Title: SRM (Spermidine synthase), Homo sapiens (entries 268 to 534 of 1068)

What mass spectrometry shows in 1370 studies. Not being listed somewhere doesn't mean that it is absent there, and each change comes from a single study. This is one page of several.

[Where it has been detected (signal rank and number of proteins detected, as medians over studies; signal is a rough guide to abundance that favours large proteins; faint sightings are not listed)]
• Huh7 xenograft tumor (Homo sapiens with Mus musculus) — rank 840 of 4400 (1 study)
• U1 cells (Homo sapiens with Human immunodeficiency virus 1) — rank 1000 of 6400 (1 study)
• adipose-derived stem cells — rank 700 of 3100 (1 study)
• induced neurons — rank 970 of 5900 (5 studies, 470 to 2700)
• kidney tubular epithelial cells — rank 1200 of 9200 (1 study)
• WI-38 cells — rank 640 of 2500 (1 study)
• OSU-CLL cells — rank 370 of 840 (1 study)
• NT2-D1 cells — rank 890 of 4800 (1 study)
• 786-O cells — rank 520 of 1600 (3 studies, 27 to 760)
• THP-1 macrophages — rank 810 of 4000 (10 studies, middle half 720 to 930)
• cartilage chondrocytes — rank 710 of 3100 (1 study)
• 2102Ep cells — rank 730 of 3200 (1 study)
• C1R cells — rank 610 of 2200 (1 study)
• N/TERT keratinocytes — rank 880 of 4700 (1 study)
• neuroblastoma cells — rank 670 of 2700 (2 studies, 530 to 820)
• osteosarcoma cells — rank 1100 of 7100 (1 study)
• SNU-475 cells — rank 420 of 1000 (1 study)
• HCCLM3 cells — rank 1000 of 5800 (1 study)
• iPSC-derived neurons — rank 1100 of 6800 (6 studies, 550 to 2300)
• C-33 A cells — rank 480 of 1400 (1 study)
• A431 cells — rank 1000 of 6200 (4 studies, 540 to 2100)
• SaOS-2 cells — rank 1100 of 7000 (1 study)
• cytotrophoblast progenitor cells — rank 710 of 2900 (1 study)
• glioblastoma cells — rank 930 of 5000 (6 studies, 510 to 1500)
• Tig120 fibroblasts — rank 770 of 3500 (1 study)
• Hs 578T cells — rank 990 of 5600 (2 studies, 320 to 1700)
• PeTa cells — rank 800 of 3700 (1 study)
• testicular peritubular cells — rank 670 of 2600 (2 studies, 620 to 720)
• TEX cells — rank 1100 of 6800 (1 study)
• Purkinje cells — rank 780 of 3400 (1 study)
• SK-N-BE(2) cells — rank 1100 of 6600 (2 studies, 940 to 1200)
• bladder cancer cell lines — rank 930 of 4900 (1 study)
• BT12 cells — rank 650 of 2400 (1 study)
• hTERT-BJ-5ta fibroblasts — rank 640 of 2300 (1 study)
• WM239A cells — rank 1100 of 7200 (1 study)
• SH-SY5Y cells — rank 1100 of 7100 (15 studies, middle half 630 to 1700)
• U251 cells — rank 990 of 5400 (3 studies, 850 to 1100)
• lateral ganglionic eminence — rank 380 of 770 (1 study)
• skin fibroblasts — rank 870 of 4100 (9 studies, middle half 420 to 1100)
• Caki-1 cells — rank 720 of 2800 (2 studies, 570 to 860)
• MCF7-TR cells — rank 760 of 3100 (1 study)
• U2OS cells — rank 970 of 5000 (19 studies, middle half 750 to 1300)
• NCI-H23 cells — rank 1000 of 5400 (2 studies, 360 to 1700)
• bone marrow stromal stem cells — rank 840 of 3700 (1 study)
• DKFZ-BT40 cells — rank 1000 of 5600 (1 study)
• esophagus — rank 1100 of 5800 (3 studies, 720 to 2400)
• bone marrow plasma cells — rank 970 of 4900 (2 studies, 530 to 1400)
• urothelial cells — rank 1200 of 7500 (1 study)
• pancreas — rank 830 of 3600 (6 studies, 52 to 2700)
• MRC-5 cells — rank 820 of 3500 (3 studies, 690 to 880)
• CD8+ CAR-T cells — rank 1100 of 6400 (1 study)
• renal proximal tubular epithelial cells — rank 1200 of 7500 (1 study)
• urothelial cells (Homo sapiens with BK polyomavirus) — rank 1200 of 7500 (1 study)
• HCC38 cells — rank 430 of 960 (1 study)
• RD cells (Homo sapiens with Enterovirus A71) — rank 710 of 2600 (1 study)
• H460 cells — rank 980 of 4800 (2 studies, 400 to 1500)
• HPDE cells — rank 710 of 2500 (1 study)
• myoblasts (Homo sapiens with Zika virus) — rank 810 of 3300 (1 study)
• VCaP cells — rank 1100 of 6300 (2 studies, 780 to 1500)
• adipocytes — rank 870 of 3700 (2 studies, 680 to 1100)
• bronchial epithelial cells (Homo sapiens with Severe acute respiratory syndrome coronavirus 2) — rank 1000 of 5400 (1 study)
• NCI-H1568 cells — rank 1200 of 7200 (1 study)
• renal proximal tubular epithelial cells (Homo sapiens with BK polyomavirus) — rank 1200 of 7500 (1 study)
• myoblasts — rank 740 of 2700 (2 studies, 710 to 770)
• bone marrow mesenchymal stem cells — rank 910 of 4000 (3 studies, 230 to 920)
• iPSC-derived cardiomyocytes — rank 1100 of 6000 (7 studies, 350 to 2900)
• 143B cells — rank 960 of 4500 (1 study)
• Hs 766T cells — rank 700 of 2400 (2 studies, 690 to 710)
• retinal pigment epithelium — rank 1200 of 7100 (1 study)
• keratinocytes — rank 920 of 4100 (6 studies, 160 to 1600)
• GAMG cells — rank 1200 of 7000 (2 studies, 1100 to 1300)
• P12-ICHIKAWA cells — rank 830 of 3300 (1 study)
• HCT116 cells — rank 1100 of 5300 (33 studies, middle half 860 to 1500)
• liver sinusoidal endothelial cells — rank 1200 of 6800 (1 study)
• HFF-1 cells (Homo sapiens with Human betaherpesvirus 5) — rank 1000 of 5100 (1 study)
• aortic smooth muscle cells — rank 1100 of 5300 (1 study)
• T-ALL cells — rank 1000 of 4800 (2 studies, 800 to 1200)
• SUP-T1 cells — rank 760 of 2700 (2 studies, 640 to 880)
• MDA-MB-231 cells — rank 950 of 4100 (40 studies, middle half 710 to 1300)
• SK-N-SH cells (Homo sapiens with Japanese encephalitis virus) — rank 830 of 3200 (1 study)
• AML cells — rank 1100 of 5800 (4 studies, 370 to 3100)
• NALM-6 cells — rank 1300 of 8100 (1 study)
• breast tumor — rank 950 of 4100 (7 studies, 480 to 2200)
• colorectal cancer organoids — rank 1200 of 6200 (3 studies, 440 to 1300)
• NCI-H2030 cells — rank 1100 of 5600 (2 studies, 1100 to 1200)
• HepAD38 cells — rank 990 of 4400 (1 study)
• cerebellar white matter — rank 450 of 890 (1 study)
• medial ganglionic eminence — rank 410 of 760 (1 study)
• iPS cells — rank 870 of 3400 (5 studies, 410 to 1100)
• bronchial epithelial cells (Homo sapiens with Severe acute respiratory syndrome-related coronavirus) — rank 1100 of 5400 (1 study)
• MOLT-16 cells — rank 870 of 3400 (1 study)
• H9 embryonic stem cells — rank 1000 of 4600 (1 study)
• cardiac microtissue — rank 870 of 3300 (1 study)
• ALL-SIL cells — rank 860 of 3300 (1 study)
• differentiated neural progenitor cells — rank 1200 of 5900 (1 study)
• SiHa cells (Homo sapiens with Human papillomavirus type 16) — rank 950 of 3900 (1 study)
• rectal cancer — rank 960 of 4000 (1 study)
• urothelial tumor cells — rank 930 of 3700 (1 study)
• SK-BR-3 cells — rank 1100 of 5600 (3 studies, 490 to 1100)
• LX-2 cells — rank 1300 of 7300 (2 studies, 1200 to 1400)
• SK-N-SH cells — rank 880 of 3300 (1 study)
• HFFF-TERT fibroblasts — rank 1300 of 6900 (2 studies, 680 to 1900)
• SK-N-SH cells (Homo sapiens with West Nile virus) — rank 870 of 3200 (1 study)
• OVCAR-8 cells — rank 1200 of 6000 (3 studies, 1100 to 1200)
• iPSC-derived myoblasts — rank 1200 of 5700 (1 study)
• HFFF-TERT fibroblasts (Homo sapiens with Vaccinia virus) — rank 1300 of 6900 (2 studies, 720 to 1800)
• mesangial cells — rank 1300 of 6800 (1 study)
• acute myeloid leukemia cells — rank 1000 of 4300 (1 study)
• Huh-7 Lunet cells — rank 810 of 2700 (1 study)
• spinal cord — rank 450 of 820 (1 study)
• tonsil — rank 1100 of 5000 (1 study)
• A1847 cells — rank 1000 of 4400 (1 study)
• SCC13 cells — rank 1000 of 4400 (1 study)
• SK-HEP-1 cells — rank 950 of 3600 (1 study)
• iPSC-derived cardiac cells — rank 1300 of 6800 (1 study)
• bone marrow — rank 980 of 3800 (2 studies, 950 to 1000)
• ECRF24 cells — rank 910 of 3300 (1 study)
• melanoma tumor — rank 830 of 2700 (1 study)
• JSQ-3 cells — rank 920 of 3300 (1 study)
• embryonic stem cells — rank 1400 of 7100 (6 studies, 910 to 2700)
• fibroblasts (Homo sapiens with human cytomegalovirus) — rank 1300 of 6600 (1 study)
• LNCaP-abl cells — rank 700 of 1900 (1 study)
• RMG-1 cells — rank 820 of 2500 (1 study)
• dermal microvascular endothelial cells — rank 1300 of 6700 (2 studies, 260 to 2400)
• SUIT-2 cells — rank 780 of 2300 (2 studies, 740 to 810)
• foreskin fibroblasts — rank 890 of 3000 (3 studies, 680 to 1700)
• telencephalic organoids — rank 1300 of 5900 (1 study)
• osteoblasts — rank 1400 of 7100 (1 study)
• SU-DIPGXIII cells — rank 840 of 2600 (1 study)
• endometrial stromal cells — rank 580 of 1300 (1 study)
• EBC-1 cells — rank 1400 of 7100 (1 study)
• T47D cells — rank 1100 of 4300 (8 studies, middle half 780 to 1400)
• iPSC-derived retinal pigment epithelium — rank 1400 of 7600 (1 study)
• OKF6/TERT1 cells — rank 1100 of 4100 (1 study)
• Huh7 cells (Homo sapiens with Dengue virus) — rank 700 of 1800 (1 study)
• CD4+ T cells — rank 1200 of 5200 (4 studies, 670 to 1800)
• KARPAS-45 cells — rank 960 of 3400 (1 study)
• intervertebral disc (Homo sapiens with Mycobacterium tuberculosis) — rank 620 of 1400 (1 study)
• hepatic stellate cells — rank 1300 of 6400 (1 study)
• LGG275 astrocytoma cells — rank 1200 of 5300 (1 study)
• DAOY cells — rank 1300 of 5900 (2 studies, 380 to 2200)
• SUIT-2.028 cells — rank 700 of 1700 (1 study)
• thymus — rank 930 of 3100 (1 study)
• HPB-ALL cells — rank 960 of 3200 (1 study)
• HCC1937 cells — rank 1100 of 4100 (1 study)
• cerebral organoids — rank 1300 of 5700 (8 studies, middle half 1000 to 1600)
• CD34+ bone marrow cells — rank 1100 of 4100 (1 study)
• bone marrow leukemic blasts — rank 790 of 2200 (1 study)
• ABC-1 cells — rank 980 of 3300 (1 study)
• internal thoracic artery endothelial cells — rank 930 of 3000 (1 study)
• pancreatic islets — rank 1200 of 4700 (3 studies, 540 to 1700)
• iPSC-derived astrocytes (Homo sapiens with JC polyomavirus) — rank 1500 of 7600 (1 study)
• MOLT-4 cells — rank 1300 of 5600 (2 studies, 1000 to 1500)
• ARPE-19 cells — rank 1400 of 6600 (2 studies, 680 to 2100)
• ACHN cells — rank 1000 of 3400 (1 study)
• Ewing sarcoma xenograft tumors (Homo sapiens with Mus musculus) — rank 1300 of 5600 (1 study)
• HaCaT cells — rank 1100 of 3900 (7 studies, 560 to 1900)
• astrocytes — rank 1100 of 4000 (3 studies, 420 to 2700)
• Caco-2 cells — rank 1200 of 4500 (5 studies, 730 to 2200)
• MKL-1 cells (Homo sapiens with Merkel cell polyomavirus) — rank 1100 of 3900 (1 study)
• liver metastasis — rank 1500 of 7000 (1 study)
• SQ20B cells — rank 1000 of 3200 (1 study)
• KM12L4a cells — rank 1300 of 5600 (1 study)
• PEER cells — rank 1000 of 3400 (1 study)
• LOUCY cells — rank 1100 of 3600 (1 study)
• HK-2 cells — rank 1200 of 4600 (2 studies, 700 to 1700)
• embryo — rank 610 of 1200 (1 study)
• cortical organoids — rank 1200 of 4900 (4 studies, 650 to 1900)
• cortical plate — rank 900 of 2600 (1 study)
• ReN-derived astrocytes — rank 860 of 2300 (1 study)
• LS1034 cells — rank 1600 of 7900 (1 study)
• KYSE-270 cells — rank 1600 of 8300 (1 study)
• activated CD4+ T cells — rank 1100 of 3400 (1 study)
• OVCAR-3 cells — rank 1700 of 8700 (2 studies, 490 to 2900)
• AML blasts — rank 1400 of 5800 (2 studies, 1200 to 1500)
• MDA-MB-231-LM2 cells — rank 1400 of 5600 (1 study)
• HFFF2 cells — rank 1500 of 6700 (1 study)
• HEK293T cells (Homo sapiens with Severe acute respiratory syndrome coronavirus 2) — rank 1300 of 5200 (1 study)
• articular cartilage — rank 1100 of 3800 (2 studies, 430 to 1800)
• epidermal keratinocytes — rank 920 of 2600 (2 studies, 750 to 1100)
• patient-derived glioblastoma cells — rank 1200 of 4100 (1 study)
• neuroepithelial stem cells — rank 1000 of 3200 (1 study)
• olfactory bulb — rank 1000 of 3000 (2 studies, 950 to 1100)
• gastric cancer cell lines — rank 1600 of 7500 (1 study)
• HSC-6 cells — rank 1000 of 3200 (1 study)
• bronchial epithelial cells — rank 1100 of 3700 (3 studies, 1100 to 1400)
• iPSC-derived cortical neurons — rank 1400 of 5500 (2 studies, 870 to 1900)
• SW480 and SW620 cells — rank 1100 of 3700 (1 study)
• double-positive cells — rank 1400 of 5800 (1 study)
• tumor interstitial fluid — rank 880 of 2200 (1 study)
• CD4+ CAR-T cells — rank 1300 of 5100 (1 study)
• colorectal tumor — rank 1300 of 5100 (4 studies, 1000 to 1400)
• ovary — rank 1100 of 3600 (2 studies, 1000 to 1200)
• RPTEC/TERT1 cells — rank 1100 of 3300 (2 studies, 950 to 1200)
• hematopoietic stem cells — rank 1100 of 3500 (1 study)
• cerebral cortex — rank 1400 of 5500 (5 studies, 310 to 2500)
• UPMD2 cells — rank 1100 of 3200 (1 study)
• low-density neutrophils — rank 1100 of 3200 (1 study)
• skin — rank 1100 of 3400 (9 studies, middle half 680 to 2100)
• teratoma — rank 1100 of 3400 (1 study)
• HSB-2 cells — rank 1100 of 3300 (1 study)
• iPSC-derived podocytes — rank 1100 of 3400 (1 study)
• head and neck squamous cell carcinoma tumor — rank 1800 of 9200 (1 study)
• thoracic aorta — rank 1600 of 6800 (1 study)
• SNU-423 cells — rank 1600 of 6600 (1 study)
• naive T cells — rank 1400 of 5400 (1 study)
• gingival crevicular fluid (Homo sapiens with microbial community) — rank 960 of 2500 (1 study)
• SF188 cells — rank 1000 of 2800 (1 study)
• OMM2.5 cells — rank 1100 of 3400 (1 study)
• UPMM3 cells — rank 1100 of 3200 (1 study)
• fibroblasts (Homo sapiens with Murine respirovirus) — rank 1700 of 7300 (1 study)
• WM-266-4 cells — rank 970 of 2500 (1 study)
• gastric tumor stroma — rank 770 of 1500 (1 study)
• RERF-LC-KJ cells — rank 1100 of 3300 (1 study)
• meibomian gland carcinoma cells — rank 1200 of 3800 (1 study)
• THP-1 cells (Homo sapiens with Mycobacterium marinum) — rank 1100 of 3100 (1 study)
• epidermis of skin equivalent — rank 1200 of 3700 (1 study)
• A549-ACE2 cells (Homo sapiens with Severe acute respiratory syndrome-related coronavirus) — rank 1500 of 5700 (1 study)
• RCC4 cells — rank 1600 of 6300 (1 study)
• CD4+CCR6+ T cells — rank 1400 of 5000 (1 study)
• peripheral blood leukemia cells — rank 1500 of 5600 (3 studies, 1300 to 1600)
• hepatic progenitor cells — rank 1200 of 3400 (1 study)
• Ishikawa cells — rank 1500 of 5400 (2 studies, 1100 to 1900)
• COR-L24 cells — rank 1900 of 8500 (1 study)
• myocardium — rank 1600 of 6000 (1 study)
• iPSC-derived neural stem cells (Homo sapiens with Dengue virus) — rank 780 of 1500 (1 study)
• CD34+ hematopoietic stem/progenitor cells — rank 1700 of 7000 (1 study)
• BeWo b30 cells — rank 1300 of 4000 (1 study)
• stratum corneum — rank 1200 of 3500 (1 study)
• lung microvascular endothelial cells — rank 1400 of 4600 (1 study)
• SGBS preadipocytes — rank 1000 of 2600 (1 study)
• RT-112 cells — rank 1000 of 2600 (2 studies, 470 to 1600)
• NB1 cells — rank 1900 of 8300 (2 studies, 440 to 3300)
• neurons — rank 1600 of 5800 (1 study)
• reticulocytes — rank 700 of 1200 (1 study)
• HGEK-16 gingival keratinocytes (Homo sapiens with Aggregatibacter aphrophilus) — rank 1200 of 3300 (1 study)
• HGEK-16 gingival keratinocytes (Homo sapiens with Aggregatibacter actinomycetemcomitans) — rank 1200 of 3300 (1 study)
• GSC456 glioblastoma stem cells — rank 1700 of 7000 (1 study)
• temporal cortex — rank 1400 of 4800 (2 studies, 1100 to 1800)
• urothelial tumoroids — rank 1300 of 3800 (1 study)
• 92-1 cells — rank 1100 of 2900 (1 study)
• DKFZ-BT66 cells — rank 1600 of 5700 (1 study)
• KCNR cells — rank 1900 of 8700 (1 study)
• perirhinal cortex — rank 1400 of 4900 (1 study)
• pericytes — rank 1700 of 6500 (1 study)
• memory T cells — rank 1500 of 5500 (1 study)
• intervertebral disc — rank 770 of 1400 (1 study)
• C3A cells — rank 1200 of 3400 (1 study)
• induced regulatory T cells — rank 1200 of 3500 (1 study)
• LN-18 cells — rank 990 of 2300 (1 study)
• HGEK-16 gingival keratinocytes (Homo sapiens with Aggregatibacter aphrophilus with Aggregatibacter actinomycetemcomitans) — rank 1200 of 3300 (1 study)
• peripheral blood AML blasts — rank 1600 of 5500 (1 study)
• granulosa cells — rank 1300 of 4000 (4 studies, 540 to 1400)
• intermediate monocytes — rank 1300 of 4100 (1 study)
• Panc 10.05 cells — rank 1600 of 5500 (1 study)
• SU.86.86 cells — rank 1900 of 7900 (1 study)
• frontal cortex — rank 1300 of 3700 (5 studies, 910 to 2500)
• RC-K8 cells — rank 1900 of 7800 (1 study)
• AsPC-1 cells — rank 1300 of 4000 (3 studies, 940 to 2200)
• triple-negative breast cancer cells — rank 1000 of 2300 (1 study)
• HCA2 fibroblasts — rank 940 of 2000 (1 study)
• A549-ACE2 cells — rank 1600 of 5700 (3 studies, 550 to 2200)
• intestine — rank 1100 of 2600 (1 study)
• epidermis — rank 1000 of 2400 (2 studies, 890 to 1200)
• white matter — rank 1300 of 3600 (3 studies, 670 to 2900)
• A549 cells (Homo sapiens with Simian adenovirus Y25 with Severe acute respiratory syndrome coronavirus 2) — rank 1700 of 6400 (1 study)
• SCC61 cells — rank 1200 of 3300 (1 study)